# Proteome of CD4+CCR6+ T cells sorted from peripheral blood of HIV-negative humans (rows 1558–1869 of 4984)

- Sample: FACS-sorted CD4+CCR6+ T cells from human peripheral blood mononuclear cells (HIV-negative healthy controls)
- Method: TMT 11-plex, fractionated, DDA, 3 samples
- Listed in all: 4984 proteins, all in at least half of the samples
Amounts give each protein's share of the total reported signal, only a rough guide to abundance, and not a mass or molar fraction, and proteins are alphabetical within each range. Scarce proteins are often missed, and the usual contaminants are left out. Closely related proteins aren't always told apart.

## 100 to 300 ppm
- Malonate--CoA ligase ACSF3, mitochondrial (ACSF3)
- Alpha-centractin (ACTR1A)
- Adenosine deaminase 2 (ADA2)
- ADP-ribosylhydrolase ARH3 (ADPRS)
- Activator of 90 kDa heat shock protein ATPase homolog 1 (AHSA1)
- Aminoacyl tRNA synthase complex-interacting multifunctional protein 2 (AIMP2)
- Aldo-keto reductase family 1 member C3 (AKR1C3)
- DNA dC->dU-editing enzyme APOBEC-3G (APOBEC3G)
- DCC-interacting protein 13-alpha (APPL1)
- Rho GTPase-activating protein 9 (ARHGAP9)
- Actin-related protein 2/3 complex subunit 5-like protein (ARPC5L)
- ATP synthase F(0) complex subunit f, mitochondrial (ATP5MF)
- Large proline-rich protein BAG6 (BAG6)
- 3'(2'),5'-bisphosphate nucleotidase 1 (BPNT1)
- Transcription factor BTF3 homolog 4 (BTF3L4)
- Ester hydrolase C11orf54 (C11orf54)
- Capping protein, Arp2/3 and myosin-I linker protein 2 (CARMIL2)
- Caspase-8 (CASP8)
- CD59 glycoprotein (CD59)
- Cyclin-dependent kinase inhibitor 1B (CDKN1B)
- CDKN2A-interacting protein (CDKN2AIP)
- Chromosome alignment-maintaining phosphoprotein 1 (CHAMP1)
- Citramalyl-CoA lyase, mitochondrial (CLYBL)
- CCHC-type zinc finger nucleic acid binding protein (CNBP)
- CNK3/IPCEF1 fusion protein (CNK3/IPCEF1)
- Bifunctional coenzyme A synthase (COASY)
- Coatomer subunit zeta-1 (COPZ1)
- Cytochrome c oxidase subunit 7A2-like, mitochondrial (COX7A2L)
- Cleavage and polyadenylation specificity factor subunit 7 (CPSF7)
- Cysteine-rich protein 2 (CRIP2)
- Lysosomal protective protein (CTSA)
- Cullin-1 (CUL1)
- CWF19-like protein 1 (CWF19L1)
- Dystroglycan 1 (DAG1)
- Putative hydrolase DDAH2 (DDAH2)
- ATP-dependent RNA helicase DDX3X (DDX3X)
- DENN domain-containing protein 1C (DENND1C)
- DnaJ homolog subfamily A member 1 (DNAJA1)
- DnaJ homolog subfamily C member 7 (DNAJC7)
- Eukaryotic translation initiation factor 3 subunit K (EIF3K)
- Eukaryotic translation initiation factor 4H (EIF4H)
- Emerin (EMD)
- Beta-enolase (ENO3)
- Electron transfer flavoprotein-ubiquinone oxidoreductase, mitochondrial (ETFDH)
- Exosome complex component 10 (EXOSC10)
- Fatty acid-binding protein, liver (FABP1)
- Farnesyl pyrophosphate synthase (FDPS)
- Pre-mRNA 3'-end-processing factor FIP1 (FIP1L1)
- Alpha-ketoglutarate-dependent dioxygenase FTO (FTO)
- Tyrosine-protein kinase Fyn (FYN)
- GDP-mannose 4,6 dehydratase (GMDS)
- N-acetylglucosamine-6-sulfatase (GNS)
- Golgi reassembly-stacking protein 2 (GORASP2)
- Platelet glycoprotein Ib alpha chain (GP1BA)
- Histone H3-7 (H3-7)
- Haloacid dehalogenase-like hydrolase domain-containing protein 2 (HDHD2)
- Adenosine 5'-monophosphoramidase HINT2 (HINT2)
- Heterogeneous nuclear ribonucleoprotein H2 (HNRNPH2)
- Integrin alpha-4 (ITGA4)
- Isovaleryl-CoA dehydrogenase, mitochondrial (IVD)
- Jupiter microtubule associated homolog 1 (JPT1)
- KRR1 small subunit processome component homolog (KRR1)
- Phosphatidylcholine-sterol acyltransferase (LCAT)
- Protein LSM14 homolog A (LSM14A)
- U6 snRNA-associated Sm-like protein LSm7 (LSM7)
- U6 snRNA-associated Sm-like protein LSm8 (LSM8)
- Acyl-protein thioesterase 1 (LYPLA1)
- Mitogen-activated protein kinase 13 (MAPK13)
- Methionine adenosyltransferase 2 subunit beta (MAT2B)
- Methyl-CpG-binding domain protein 2 (MBD2)
- Mini-chromosome maintenance complex-binding protein (MCMBP)
- Malectin (MLEC)
- MOB kinase activator 1B (MOB1B)
- MORC family CW-type zinc finger protein 3 (MORC3)
- Double-strand break repair protein MRE11 (MRE11)
- DNA mismatch repair protein Msh2 (MSH2)
- N-alpha-acetyltransferase 50 (NAA50)
- N-acylethanolamine-hydrolyzing acid amidase (NAAA)
- N-acetylneuraminate-9-phosphate synthase (NANS)
- Neurobeachin-like protein 2 (NBEAL2)
- Nuclear receptor corepressor 1 (NCOR1)
- NADH dehydrogenase [ubiquinone] 1 beta subcomplex subunit 4 (NDUFB4)
- NADH dehydrogenase [ubiquinone] iron-sulfur protein 5 (NDUFS5)
- NADH dehydrogenase [ubiquinone] iron-sulfur protein 6, mitochondrial (NDUFS6)
- Protein NipSnap homolog 3A (NIPSNAP3A)
- Glycylpeptide N-tetradecanoyltransferase 1 (NMT1)
- BOS complex subunit NOMO1 (NOMO1)
- NPC intracellular cholesterol transporter 2 (NPC2)
- Nuclear pore complex protein Nup88 (NUP88)
- Nuclear RNA export factor 1 (NXF1)
- OCIA domain-containing protein 1 (OCIAD1)
- Protein O-GlcNAcase (OGA)
- Serine/threonine-protein kinase OSR1 (OXSR1)
- Polyadenylate-binding protein 4 (PABPC4)
- Platelet-activating factor acetylhydrolase IB subunit alpha1 (PAFAH1B3)
- Beta-parvin (PARVB)
- Pre-B-cell leukemia transcription factor-interacting protein 1 (PBXIP1)
- PDZ and LIM domain protein 2 (PDLIM2)
- Prefoldin subunit 6 (PFDN6)
- PHD finger-like domain-containing protein 5A (PHF5A)
- D-3-phosphoglycerate dehydrogenase (PHGDH)
- POTE ankyrin domain family member J (POTEJ)
- Phosphopantothenate--cysteine ligase (PPCS)
- Peptidyl-prolyl cis-trans isomerase G (PPIG)
- Lysosomal Pro-X carboxypeptidase (PRCP)
- Protein kinase C delta type (PRKCD)
- Pre-mRNA-splicing factor 38B (PRPF38B)
- PH and SEC7 domain-containing protein 4 (PSD4)
- 26S proteasome non-ATPase regulatory subunit 9 (PSMD9)
- Polypyrimidine tract-binding protein 3 (PTBP3)
- Tyrosine-protein phosphatase non-receptor type 7 (PTPN7)
- Apoptosis-associated speck-like protein containing a CARD (PYCARD)
- Glycogen phosphorylase, liver form (PYGL)
- Partner of Y14 and mago (PYM1)
- Uncharacterized protein FLJ45252 (Q6ZSR9)
- Ras-related protein Rab-10 (RAB10)
- Ras-related protein Rab-2A (RAB2A)
- Transcription factor p65 (RELA)
- Regulator of G-protein signaling 14 (RGS14)
- Chaperone Ric-8A (RIC8A)
- Ribose-5-phosphate isomerase (RPIA)
- Small ribosomal subunit protein eS26 (RPS26)
- Small ribosomal subunit protein eS28 (RPS28)
- Ribosomal protein S6 kinase alpha-5 (RPS6KA5)
- Reticulon-4 (RTN4)
- RUN and FYVE domain-containing protein 1 (RUFY1)
- Serine--tRNA ligase, mitochondrial (SARS2)
- Protein transport protein Sec61 subunit alpha isoform 1 (SEC61A1)
- Splicing factor 3A subunit 2 (SF3A2)
- Small glutamine-rich tetratricopeptide repeat-containing protein alpha (SGTA)
- Endophilin-B1 (SH3GLB1)
- Signal-induced proliferation-associated protein 1 (SIPA1)
- SRA stem-loop-interacting RNA-binding protein, mitochondrial (SLIRP)
- Sorting nexin-3 (SNX3)
- Serine/arginine-rich splicing factor 6 (SRSF6)
- Translocon-associated protein subunit alpha (SSR1)
- Serine/threonine-protein kinase TBK1 (TBK1)
- THO complex subunit 5 (THOC5)
- Transmembrane emp24 domain-containing protein 4 (TMED4)
- Transmembrane emp24 domain-containing protein 5 (TMED5)
- Transmembrane emp24 domain-containing protein 7 (TMED7)
- Thioredoxin-related transmembrane protein 4 (TMX4)
- Transformer-2 protein homolog alpha (TRA2A)
- tRNA methyltransferase 10 homolog C (TRMT10C)
- Transformation/transcription domain-associated protein (TRRAP)
- Transthyretin (TTR)
- Tubulin beta-1 chain (TUBB1)
- Thioredoxin domain-containing protein 12 (TXNDC12)
- Ubiquitin-fold modifier-conjugating enzyme 1 (UFC1)
- Uridine 5'-monophosphate synthase (UMPS)
- WD repeat-containing protein 36 (WDR36)
- YLP motif-containing protein 1 (YLPM1)
- YTH domain-containing protein 1 (YTHDC1)
- Zinc finger CCCH domain-containing protein 14 (ZC3H14)
- Zinc finger RNA-binding protein (ZFR)
- BUB3-interacting and GLEBS motif-containing protein ZNF207 (ZNF207)

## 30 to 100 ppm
- S-adenosylhomocysteine hydrolase-like protein 1 (AHCYL1)
- Ankyrin repeat domain-containing protein 13A (ANKRD13A)
- Brefeldin A-inhibited guanine nucleotide-exchange protein 1 (ARFGEF1)
- Rho GTPase-activating protein 17 (ARHGAP17)
- Actin-related protein 2/3 complex subunit 1A (ARPC1A)
- Set1/Ash2 histone methyltransferase complex subunit ASH2 (ASH2L)
- Ataxin-2-like protein (ATXN2L)
- Pre-mRNA-splicing factor SPF27 (BCAS2)
- 2-oxoisovalerate dehydrogenase subunit alpha, mitochondrial (BCKDHA)
- Flavin reductase (NADPH) (BLVRB)
- Uncharacterized protein C11orf98 (C11orf98)
- Calcium/calmodulin-dependent protein kinase type 1D (CAMK1D)
- Caveolae-associated protein 2 (CAVIN2)
- Coiled-coil domain-containing protein 88B (CCDC88B)
- Copper chaperone for superoxide dismutase (CCS)
- Centrin-2 (CETN2)
- ATP-dependent Clp protease proteolytic subunit, mitochondrial (CLPP)
- Protein canopy homolog 2 (CNPY2)
- Collagen alpha-1(V) chain (COL5A1)
- RNA polymerase II subunit A C-terminal domain phosphatase (CTDP1)
- Pro-cathepsin H (CTSH)
- Ubiquitin carboxyl-terminal hydrolase CYLD (CYLD)
- Lipoamide acyltransferase component of branched-chain alpha-keto acid dehydrogenase complex, mitochondrial (DBT)
- Dynactin subunit 4 (DCTN4)
- D-dopachrome decarboxylase (DDT)
- Deoxyribose-phosphate aldolase (DERA)
- Exosome complex exonuclease RRP44 (DIS3)
- Dedicator of cytokinesis protein 9 (DOCK9)
- Enoyl-CoA delta isomerase 2 (ECI2)
- Proteasome adapter and scaffold protein ECM29 (ECPAS)
- EH domain-containing protein 3 (EHD3)
- EH domain-containing protein 4 (EHD4)
- Eukaryotic translation initiation factor 1 (EIF1)
- Eukaryotic translation initiation factor 4E (EIF4E)
- Elongator complex protein 1 (ELP1)
- Transcription and mRNA export factor ENY2 (ENY2)
- Fructose-1,6-bisphosphatase 1 (FBP1)
- Peptidyl-prolyl cis-trans isomerase FKBP11 (FKBP11)
- Fibromodulin (FMOD)
- Ketosamine-3-kinase (FN3KRP)
- UAP56-interacting factor (FYTTD1)
- Ras GTPase-activating protein-binding protein 2 (G3BP2)
- Cyclin-G-associated kinase (GAK)
- Transcriptional repressor p66-alpha (GATAD2A)
- Golgi-specific brefeldin A-resistance guanine nucleotide exchange factor 1 (GBF1)
- Grancalcin (GCA)
- Elongation factor G, mitochondrial (GFM1)
- ARF GTPase-activating protein GIT2 (GIT2)
- Beta-galactosidase (GLB1)
- Guanine nucleotide-binding protein G(i) subunit alpha-3 (GNAI3)
- GRB2-related adapter protein (GRAP)
- GTP-binding protein 1 (GTPBP1)
- Histone H1.3 (H1-3)
- Hydroxyacylglutathione hydrolase, mitochondrial (HAGH)
- Vigilin (HDLBP)
- Non-histone chromosomal protein HMG-14 (HMGN1)
- Hippocalcin-like protein 1 (HPCAL1)
- Estradiol 17-beta-dehydrogenase 11 (HSD17B11)
- Insulin-like growth factor 2 (IGF2)
- Insulin-like growth factor-binding protein 4 (IGFBP4)
- Integrin-linked kinase-associated serine/threonine phosphatase 2C (ILKAP)
- Leucine-rich repeat and calponin homology domain-containing protein 4 (LRCH4)
- U6 snRNA-associated Sm-like protein LSm4 (LSM4)
- Protein LZIC (LZIC)
- DNA replication licensing factor MCM3 (MCM3)
- MICOS complex subunit MIC13 (MICOS13)
- Protein MIX23 (MIX23)
- Large ribosomal subunit protein mL39 (MRPL39)
- Hepatocyte growth factor-like protein (MST1)
- Phosphatidylinositol-3-phosphate phosphatase MTMR1 (MTMR1)
- Myb-binding protein 1A (MYBBP1A)
- N-alpha-acetyltransferase 10 (NAA10)
- Neural cell adhesion molecule 1 (NCAM1)
- Protein NDRG3 (NDRG3)
- NADH dehydrogenase [ubiquinone] 1 alpha subcomplex subunit 11 (NDUFA11)
- NADH dehydrogenase [ubiquinone] 1 alpha subcomplex subunit 12 (NDUFA12)
- NADH dehydrogenase [ubiquinone] 1 alpha subcomplex subunit 5 (NDUFA5)
- Acyl carrier protein, mitochondrial (NDUFAB1)
- NADH dehydrogenase [ubiquinone] 1 beta subcomplex subunit 3 (NDUFB3)
- Negative elongation factor A (NELFA)
- Negative elongation factor E (NELFE)
- Cysteine desulfurase (NFS1)
- MKI67 FHA domain-interacting nucleolar phosphoprotein (NIFK)
- Nucleoside diphosphate kinase A (NME1)
- U3 small nucleolar RNA-associated protein NOL7 (NOL7)
- H/ACA ribonucleoprotein complex subunit 3 (NOP10)
- Nucleolar protein 16 (NOP16)
- Poly(A) polymerase alpha (PAPOLA)
- Bifunctional 3'-phosphoadenosine 5'-phosphosulfate synthase 1 (PAPSS1)
- Proline-, glutamic acid- and leucine-rich protein 1 (PELP1)
- Pleckstrin (PLEK)
- Pleckstrin homology domain-containing family O member 2 (PLEKHO2)
- Plasminogen receptor (KT) (PLGRKT)
- NADPH--cytochrome P450 reductase (POR)
- Peptidyl-prolyl cis-trans isomerase A-like 4H (PPIAL4H)
- Peptidyl-prolyl cis-trans isomerase E (PPIE)
- Serine/threonine-protein phosphatase PP1-beta catalytic subunit (PPP1CB)
- Serine/threonine-protein phosphatase 2A 55 kDa regulatory subunit B alpha isoform (PPP2R2A)
- Serine/threonine-protein phosphatase 2A 56 kDa regulatory subunit alpha isoform (PPP2R5A)
- Serine/threonine-protein phosphatase 4 regulatory subunit 2 (PPP4R2)
- cAMP-dependent protein kinase catalytic subunit alpha (PRKACA)
- cAMP-dependent protein kinase catalytic subunit beta (PRKACB)
- Serine/threonine-protein kinase D2 (PRKD2)
- Proteasome subunit beta type-10 (PSMB10)
- Pseudouridylate synthase 1 homolog (PUS1)
- Rab3 GTPase-activating protein catalytic subunit (RAB3GAP1)
- Ras-related protein Rab-5C (RAB5C)
- Ras-related protein Ral-A (RALA)
- Protein RER1 (RER1)
- Replication factor C subunit 4 (RFC4)
- Raftlin (RFTN1)
- Ribosomal protein eL42-like (RPL36AL)
- RNA 3'-terminal phosphate cyclase (RTCA)
- RNA polymerase-associated protein RTF1 homolog (RTF1)
- Sterile alpha motif domain-containing protein 9 (SAMD9)
- SCY1-like protein 2 (SCYL2)
- Nucleoporin SEH1 (SEH1L)
- Serpin H1 (SERPINH1)
- Superkiller complex protein 3 (SKIC3)
- Solute carrier family 2, facilitated glucose transporter member 3 (SLC2A3)
- Stromal membrane-associated protein 2 (SMAP2)
- U1 small nuclear ribonucleoprotein C (SNRPC)
- Small nuclear ribonucleoprotein E (SNRPE)
- Sorting nexin-12 (SNX12)
- Sorting nexin-5 (SNX5)
- Sorbitol dehydrogenase (SORD)
- Signal peptidase complex subunit 3 (SPCS3)
- Leukosialin (SPN)
- Signal recognition particle receptor subunit beta (SRPRB)
- Serine/arginine-rich splicing factor 10 (SRSF10)
- Cohesin subunit SA-2 (STAG2)
- Stomatin-like protein 2, mitochondrial (STOML2)
- Striatin-interacting protein 1 (STRIP1)
- Transducin beta-like protein 3 (TBL3)
- Thrombospondin-4 (THBS4)
- Protein THEMIS2 (THEMIS2)
- Cytotoxic granule associated RNA binding protein TIA1 (TIA1)
- TIP41-like protein (TIPRL)
- Translation machinery-associated protein 16 (TMA16)
- Protein disulfide-isomerase TMX3 (TMX3)
- Tumor necrosis factor receptor type 1-associated DEATH domain protein (TRADD)
- E3 ubiquitin-protein ligase TRIM22 (TRIM22)
- TSC22 domain family protein 4 (TSC22D4)
- Tumor susceptibility gene 101 protein (TSG101)
- Ubiquitin-conjugating enzyme E2 K (UBE2K)
- Ubiquitin-conjugating enzyme E2 L3 (UBE2L3)
- Ubiquitin-conjugating enzyme E2 variant 1 (UBE2V1)
- Vesicle-associated membrane protein 8 (VAMP8)
- Vascular cell adhesion protein 1 (VCAM1)
- Deubiquitinating protein VCPIP1 (VCPIP1)
- Pantetheinase (VNN1)
- Vacuolar protein sorting-associated protein 4A (VPS4A)
- WASH complex subunit 4 (WASHC4)
- WD repeat-containing protein 91 (WDR91)
- Serine/threonine-protein kinase WNK1 (WNK1)
- CAAX prenyl protease 1 homolog (ZMPSTE24)